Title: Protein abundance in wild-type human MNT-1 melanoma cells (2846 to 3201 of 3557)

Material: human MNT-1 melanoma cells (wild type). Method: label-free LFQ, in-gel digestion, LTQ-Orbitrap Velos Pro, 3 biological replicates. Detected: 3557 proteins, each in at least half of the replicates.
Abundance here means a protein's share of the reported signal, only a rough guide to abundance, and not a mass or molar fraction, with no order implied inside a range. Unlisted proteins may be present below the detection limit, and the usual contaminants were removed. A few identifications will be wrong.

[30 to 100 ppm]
gene,description
ABCC1,Multidrug resistance-associated protein 1
AHCYL2,Adenosylhomocysteinase 3
ALDH16A1,Aldehyde dehydrogenase family 16 member A1
ALDH4A1,"Delta-1-pyrroline-5-carboxylate dehydrogenase, mitochondrial"
AP5Z1,AP-5 complex subunit zeta-1
ATR,Serine/threonine-protein kinase ATR
BANF1,Barrier-to-autointegration factor
CD9,CD9 antigen
CHCHD2/CHCHD2P9,Coiled-coil-helix-coiled-coil-helix domain-containing protein 2
DENR,Density-regulated protein
DNAJC5,DnaJ homolog subfamily C member 5
ECSIT,"Evolutionarily conserved signaling intermediate in Toll pathway, mitochondrial"
ELP3,Elongator complex protein 3
EMC4,ER membrane protein complex subunit 4
EMC7,Endoplasmic reticulum membrane protein complex subunit 7
ERMP1,Endoplasmic reticulum metallopeptidase 1
EXD2,Exonuclease 3'-5' domain-containing protein 2
FKBP2,Peptidyl-prolyl cis-trans isomerase FKBP2
FOXRED1,FAD-dependent oxidoreductase domain-containing protein 1
GRN,Progranulin
H2AZ2/H2AZ1,Histone H2A.V
HDDC2,5'-deoxynucleotidase HDDC2
HIBADH,"3-hydroxyisobutyrate dehydrogenase, mitochondrial"
HMBS,Porphobilinogen deaminase
INTS6,Integrator complex subunit 6
INTS9,Integrator complex subunit 9
ISOC1,Isochorismatase domain-containing protein 1
KCNAB2,Voltage-gated potassium channel subunit beta-2
KDM4B,Lysine-specific demethylase 4B
KIDINS220,Kinase D-interacting substrate of 220 kDa
KIF5C/KIF5A,Kinesin heavy chain isoform 5C
LACTB2,Endoribonuclease LACTB2
LAMB2,Laminin subunit beta-2
LAMTOR3,Ragulator complex protein LAMTOR3
MAP2K3,Dual specificity mitogen-activated protein kinase kinase 3
MED17,Mediator of RNA polymerase II transcription subunit 17
MGAT4B,"Alpha-1,3-mannosyl-glycoprotein 4-beta-N-acetylglucosaminyltransferase B"
MPDU1,Mannose-P-dolichol utilization defect 1 protein
MRPL19,Large ribosomal subunit protein bL19m
MRPL2,Large ribosomal subunit protein uL2m
MSI2,RNA-binding protein Musashi homolog 2
MTFP1,Mitochondrial fission process protein 1
MTMR14,"Phosphatidylinositol-3,5-bisphosphate 3-phosphatase MTMR14"
MYO1B,Unconventional myosin-Ib
NEDD4,E3 ubiquitin-protein ligase NEDD4
NR4A3,Nuclear receptor subfamily 4 group A member 3
PKN1,Serine/threonine-protein kinase N1
PNP,Purine nucleoside phosphorylase
PNPO,Pyridoxine-5'-phosphate oxidase
PPCS,Phosphopantothenate--cysteine ligase
PPIL3,Peptidyl-prolyl cis-trans isomerase-like 3
PPP1R21,Protein phosphatase 1 regulatory subunit 21
PTGR1,Prostaglandin reductase 1
RAB1A,Ras-related protein Rab-1A
RAB35,Ras-related protein Rab-35
RAB6B,Ras-related protein Rab-6B
RASA1,Ras GTPase-activating protein 1
RBL1,Retinoblastoma-like protein 1
RGS10,Regulator of G-protein signaling 10
RNGTT,mRNA-capping enzyme
RPL26L1,Ribosomal protein uL24-like
RPL38,Large ribosomal subunit protein eL38
S100A13,Protein S100-A13
SAFB,Scaffold attachment factor B1
SF3B6,Splicing factor 3B subunit 6
SHCBP1,SHC SH2 domain-binding protein 1
SLC5A6,Sodium-dependent multivitamin transporter
SMG9,Nonsense-mediated mRNA decay factor SMG9
SPG21,Maspardin
TACO1,Translational activator of cytochrome c oxidase 1
TRIM26,Tripartite motif-containing protein 26
TRIM56,E3 ubiquitin-protein ligase TRIM56
TSPYL1,Testis-specific Y-encoded-like protein 1
TST,Thiosulfate sulfurtransferase
UCK2,Uridine-cytidine kinase 2
URB1,Nucleolar pre-ribosomal-associated protein 1
VASP,Vasodilator-stimulated phosphoprotein
VKORC1,Vitamin K epoxide reductase complex subunit 1
VKORC1L1,Vitamin K epoxide reductase complex subunit 1-like protein 1
VPS41,Vacuolar protein sorting-associated protein 41 homolog
WDR82,WD repeat-containing protein 82
YLPM1,YLP motif-containing protein 1
ZNF579,Zinc finger protein 579

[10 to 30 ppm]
gene_name,description
ADAM9,Disintegrin and metalloproteinase domain-containing protein 9
ADH5,Alcohol dehydrogenase class-3
ADPRS,ADP-ribosylhydrolase ARH3
AHCTF1,Protein ELYS
AIP,AH receptor-interacting protein
AKT1,RAC-alpha serine/threonine-protein kinase
AKT3,RAC-gamma serine/threonine-protein kinase
AMD1,S-adenosylmethionine decarboxylase proenzyme
AP2S1,AP-2 complex subunit sigma
AP5B1,AP-5 complex subunit beta-1
ARFGAP3,ADP-ribosylation factor GTPase-activating protein 3
ARHGEF10,Rho guanine nucleotide exchange factor 10
ARL2BP,ADP-ribosylation factor-like protein 2-binding protein
ARSA,Arylsulfatase A
ATAD1,Outer mitochondrial transmembrane helix translocase
ATP13A3,Polyamine-transporting ATPase 13A3
ATP6AP2,Renin receptor
B4GALNT1,"Beta-1,4 N-acetylgalactosaminyltransferase 1"
BAK1,Bcl-2 homologous antagonist/killer
BCR,Breakpoint cluster region protein
BECN1,Beclin-1
BUD31,Protein BUD31 homolog
CA8,Carbonic anhydrase-related protein
CAMSAP1,Calmodulin-regulated spectrin-associated protein 1
CDKN2AIP,CDKN2A-interacting protein
CEACAM1,Cell adhesion molecule CEACAM1
CHAF1B,Chromatin assembly factor 1 subunit B
CHAMP1,Chromosome alignment-maintaining phosphoprotein 1
CHMP4B,Charged multivesicular body protein 4b
CLSPN,Claspin
CNOT9,CCR4-NOT transcription complex subunit 9
CNPY2,Protein canopy homolog 2
COG7,Conserved oligomeric Golgi complex subunit 7
COMMD8,COMM domain-containing protein 8
COPS6,COP9 signalosome complex subunit 6
COQ9,"Ubiquinone biosynthesis protein COQ9, mitochondrial"
CROT,Peroxisomal carnitine O-octanoyltransferase
CTPS2,CTP synthase 2
CTTNBP2NL,CTTNBP2 N-terminal-like protein
CWC22,Pre-mRNA-splicing factor CWC22 homolog
DCTPP1,dCTP pyrophosphatase 1
DDX31,ATP-dependent DNA helicase DDX31
DDX50,ATP-dependent RNA helicase DDX50
DDX52,Probable ATP-dependent RNA helicase DDX52
DDX55,ATP-dependent RNA helicase DDX55
DHX8,ATP-dependent RNA helicase DHX8
DMXL1,DmX-like protein 1
DNAJC8,DnaJ homolog subfamily C member 8
DTD1,D-aminoacyl-tRNA deacylase 1
ECE1,Endothelin-converting enzyme 1
ECT2,Protein ECT2
EIF1AD,Probable RNA-binding protein EIF1AD
EIF2B1,Translation initiation factor eIF2B subunit alpha
EPHB4,Ephrin type-B receptor 4
ERCC2,General transcription and DNA repair factor IIH helicase subunit XPD
ERCC3,General transcription and DNA repair factor IIH helicase/translocase subunit XPB
ERCC5,DNA excision repair protein ERCC-5
EXOC8,Exocyst complex component 8
EXOSC2,Exosome complex component RRP4
EXOSC4,Exosome complex component RRP41
EXOSC6,Exosome complex component MTR3
FAHD1,"Oxaloacetate tautomerase FAHD1, mitochondrial"
FAM241B,Protein FAM241B
FBL,rRNA 2'-O-methyltransferase fibrillarin
FCHO2,F-BAR domain only protein 2
FECH,"Ferrochelatase, mitochondrial"
FMNL2,Formin-like protein 2
FSD1,Fibronectin type III and SPRY domain-containing protein 1
FUNDC2,FUN14 domain-containing protein 2
GALE,UDP-glucose 4-epimerase
GALNS,N-acetylgalactosamine-6-sulfatase
GCC2,GRIP and coiled-coil domain-containing protein 2
GCFC2,Intron Large complex component GCFC2
GCSH,"Glycine cleavage system H protein, mitochondrial"
GHDC,GH3 domain-containing protein
GINS1,DNA replication complex GINS protein PSF1
GINS3,DNA replication complex GINS protein PSF3
GLMN,Glomulin
GMDS,"GDP-mannose 4,6 dehydratase"
GNB4,Guanine nucleotide-binding protein subunit beta-4
GOLPH3,Golgi phosphoprotein 3
GOSR1,Golgi SNAP receptor complex member 1
GPD1L,Glycerol-3-phosphate dehydrogenase 1-like protein
GPNMB,Transmembrane glycoprotein NMB
GPX8,Probable glutathione peroxidase 8
GRAMD4,GRAM domain-containing protein 4
GTF2E2,Transcription initiation factor IIE subunit beta
GTF2F2,General transcription factor IIF subunit 2
GUF1,"Translation factor GUF1, mitochondrial"
GXYLT1,Glucoside xylosyltransferase 1
HAGH,"Hydroxyacylglutathione hydrolase, mitochondrial"
HAX1,HCLS1-associated protein X-1
HCCS,Holocytochrome c-type synthase
HEBP2,Heme-binding protein 2
HERC4,Probable E3 ubiquitin-protein ligase HERC4
HIGD1A,"HIG1 domain family member 1A, mitochondrial"
HINT2,Adenosine 5'-monophosphoramidase HINT2
HPS6,BLOC-2 complex member HPS6
IFT27,Intraflagellar transport protein 27 homolog
IGSF3,Immunoglobulin superfamily member 3
IL12RB2,Interleukin-12 receptor subunit beta-2
INTS13,Integrator complex subunit 13
IQGAP3,Ras GTPase-activating-like protein IQGAP3
ISG20L2,Interferon-stimulated 20 kDa exonuclease-like 2
KIF16B,Kinesin-like protein KIF16B
KYNU,Kynureninase
L2HGDH,"L-2-hydroxyglutarate dehydrogenase, mitochondrial"
LGALSL,Galectin-related protein
LGMN,Legumain
LIMS1,LIM and senescent cell antigen-like-containing domain protein 1
LONP2,"Lon protease homolog 2, peroxisomal"
LRCH3,DISP complex protein LRCH3
LRRC8A,Volume-regulated anion channel subunit LRRC8A
LSG1,Large subunit GTPase 1 homolog
LSM12,Protein LSM12
LSM6,U6 snRNA-associated Sm-like protein LSm6
MAP2K4,Dual specificity mitogen-activated protein kinase kinase 4
MEMO1,Protein MEMO1
MICOS10,MICOS complex subunit MIC10
MIDEAS,Mitotic deacetylase-associated SANT domain protein
MOCS3,Adenylyltransferase and sulfurtransferase MOCS3
MPI,Mannose-6-phosphate isomerase
MREG,Melanoregulin
MRPL10,Large ribosomal subunit protein uL10m
MRPL11,Large ribosomal subunit protein uL11m
MRPL13,Large ribosomal subunit protein uL13m
MRPL17,Large ribosomal subunit protein bL17m
MRPL21,Large ribosomal subunit protein bL21m
MRPL28,Large ribosomal subunit protein bL28m
MRPL3,Large ribosomal subunit protein uL3m
MRPL39,Large ribosomal subunit protein mL39
MRPL4,Large ribosomal subunit protein uL4m
MRPL40,Large ribosomal subunit protein mL40
MRPL46,Large ribosomal subunit protein mL46
MRPL47,Large ribosomal subunit protein uL29m
MRPL58,Large ribosomal subunit protein mL62
MRPS16,Small ribosomal subunit protein bS16m
MRPS18B,Small ribosomal subunit protein mS40
MRPS2,Small ribosomal subunit protein uS2m
MRPS28,Small ribosomal subunit protein bS1m
MRTFB,Myocardin-related transcription factor B
MTA1,Metastasis-associated protein MTA1
NAPG,Gamma-soluble NSF attachment protein
NBR1,Next to BRCA1 gene 1 protein
NDUFA12,NADH dehydrogenase [ubiquinone] 1 alpha subcomplex subunit 12
NDUFA2,NADH dehydrogenase [ubiquinone] 1 alpha subcomplex subunit 2
NDUFA6,NADH dehydrogenase [ubiquinone] 1 alpha subcomplex subunit 6
NDUFA7,NADH dehydrogenase [ubiquinone] 1 alpha subcomplex subunit 7
NDUFB3,NADH dehydrogenase [ubiquinone] 1 beta subcomplex subunit 3
NEFL,Neurofilament light polypeptide
NIP7,60S ribosome subunit biogenesis protein NIP7 homolog
NIT1,Deaminated glutathione amidase
NOC3L,Nucleolar complex protein 3 homolog
NT5DC2,5'-nucleotidase domain-containing protein 2
NUBP2,Cytosolic Fe-S cluster assembly factor NUBP2
NUDCD2,NudC domain-containing protein 2
NUDT19,Acyl-coenzyme A diphosphatase NUDT19
NUDT4B/NUDT4,Diphosphoinositol polyphosphate phosphohydrolase NUDT4B
NUP58,Nucleoporin p58/p45
OCIAD2,OCIA domain-containing protein 2
OGDHL,"2-oxoglutarate dehydrogenase-like, mitochondrial"
OSBPL3,Oxysterol-binding protein-related protein 3
OSGEP,tRNA N6-adenosine threonylcarbamoyltransferase
PARG,Poly(ADP-ribose) glycohydrolase
PARP4,Protein mono-ADP-ribosyltransferase PARP4
PAXX,Protein PAXX
PDCL3,Phosducin-like protein 3
PDIA4,Protein disulfide-isomerase A4
PDLIM5,PDZ and LIM domain protein 5
PFDN1,Prefoldin subunit 1
PGAM5,"Serine/threonine-protein phosphatase PGAM5, mitochondrial"
PGAP6,Post-GPI attachment to proteins factor 6
PGP,Glycerol-3-phosphate phosphatase
PHKA2,"Phosphorylase b kinase regulatory subunit alpha, liver isoform"
PHLPP1,PH domain leucine-rich repeat-containing protein phosphatase 1
PIN1,Peptidyl-prolyl cis-trans isomerase NIMA-interacting 1
PLS1,Plastin-1
PLSCR1,Phospholipid scramblase 1
PLTP,Phospholipid transfer protein
PNO1,RNA-binding protein PNO1
POLR2D,DNA-directed RNA polymerase II subunit RPB4
PPFIBP2,Liprin-beta-2
PPP1R10,Serine/threonine-protein phosphatase 1 regulatory subunit 10
PPP1R8,Nuclear inhibitor of protein phosphatase 1
PREPL,Prolyl endopeptidase-like
PRKD1,Serine/threonine-protein kinase D1
PSMB9,Proteasome subunit beta type-9
PSMD9,26S proteasome non-ATPase regulatory subunit 9
PTBP2,Polypyrimidine tract-binding protein 2
PTRHD1,Putative peptidyl-tRNA hydrolase PTRHD1
RAB12,Ras-related protein Rab-12
RAB24,Ras-related protein Rab-24
RAB31,Ras-related protein Rab-31
RAB3D,Ras-related protein Rab-3D
RAB5B,Ras-related protein Rab-5B
RAD54L2,Helicase ARIP4
RALA,Ras-related protein Ral-A
RALGAPB,Ral GTPase-activating protein subunit beta
RBM26,RNA-binding protein 26
RCC1,Regulator of chromosome condensation
RELCH,RAB11-binding protein RELCH
RMDN1,Regulator of microtubule dynamics protein 1
RNASEH2C,Ribonuclease H2 subunit C
RPA2,Replication protein A 32 kDa subunit
RPA3,Replication protein A 14 kDa subunit
RPS15,Small ribosomal subunit protein uS19
RTF2,Replication termination factor 2
RUFY1,RUN and FYVE domain-containing protein 1
SAMD4B,Protein Smaug homolog 2
SBF1,Myotubularin-related protein 5
SEC14L1,SEC14-like protein 1
SECISBP2L,Selenocysteine insertion sequence-binding protein 2-like
SELENOF,Selenoprotein F
SELENOS,Selenoprotein S
SETD1A,Histone-lysine N-methyltransferase SETD1A
SETD3,Actin-histidine N-methyltransferase
SHANK2,SH3 and multiple ankyrin repeat domains protein 2
SLC12A4/SLC12A6,Solute carrier family 12 member 4
SLC12A9,Solute carrier family 12 member 9
SLC25A22/SLC25A18,Mitochondrial glutamate carrier 1
SLC39A7,Zinc transporter SLC39A7
SLC45A2,Membrane-associated transporter protein
SLC9A6,Sodium/hydrogen exchanger 6
SMARCAL1,SWI/SNF-related matrix-associated actin-dependent regulator of chromatin subfamily A-like protein 1
SNAP29,Synaptosomal-associated protein 29
SOS1,Son of sevenless homolog 1
SPC25,Kinetochore protein Spc25
SPRYD4,SPRY domain-containing protein 4
SPTLC2,Serine palmitoyltransferase 2
SRSF9,Serine/arginine-rich splicing factor 9
STK4,Serine/threonine-protein kinase 4
STMN1,Stathmin
SUMF2,Inactive C-alpha-formylglycine-generating enzyme 2
TANGO6,Transport and Golgi organization protein 6 homolog
TAX1BP3,Tax1-binding protein 3
TBC1D10B,TBC1 domain family member 10B
TBC1D7,TBC1 domain family member 7
TFAM,"Transcription factor A, mitochondrial"
TFB2M,"Dimethyladenosine transferase 2, mitochondrial"
TFCP2,Alpha-globin transcription factor CP2
TIMM29,Mitochondrial import inner membrane translocase subunit Tim29
TK1,"Thymidine kinase, cytosolic"
TMED3,Transmembrane emp24 domain-containing protein 3
TMED5,Transmembrane emp24 domain-containing protein 5
TMEM161A,Transmembrane protein 161A
TMEM263,Transmembrane protein 263
TMEM97,Sigma intracellular receptor 2
TMTC3,Protein O-mannosyl-transferase TMTC3
TMUB1,Transmembrane and ubiquitin-like domain-containing protein 1
TNRC6B,Trinucleotide repeat-containing gene 6B protein
TNS1,Tensin-1
TRABD,TraB domain-containing protein
TRAM1,Translocating chain-associated membrane protein 1
TRAPPC5,Trafficking protein particle complex subunit 5
TRIM24,Transcription intermediary factor 1-alpha
TRIM33,E3 ubiquitin-protein ligase TRIM33
TRIP4,Activating signal cointegrator 1
TRMT61A,tRNA (adenine(58)-N(1))-methyltransferase catalytic subunit TRMT61A
TSC1,Hamartin
TSPAN6,Tetraspanin-6
TUT1,Speckle targeted PIP5K1A-regulated poly(A) polymerase
USP11,Ubiquitin carboxyl-terminal hydrolase 11
WDR48,WD repeat-containing protein 48
WDR5,WD repeat-containing protein 5
WDR6,tRNA (34-2'-O)-methyltransferase regulator WDR6
YTHDF1,YTH domain-containing family protein 1
ZBTB7A,Zinc finger and BTB domain-containing protein 7A
ZFPM1,Zinc finger protein ZFPM1
ZFYVE26,Zinc finger FYVE domain-containing protein 26
ZMYM2,Zinc finger MYM-type protein 2
ZNF598,E3 ubiquitin-protein ligase ZNF598
ZNF787,Zinc finger protein 787
ZNHIT6,Box C/D snoRNA protein 1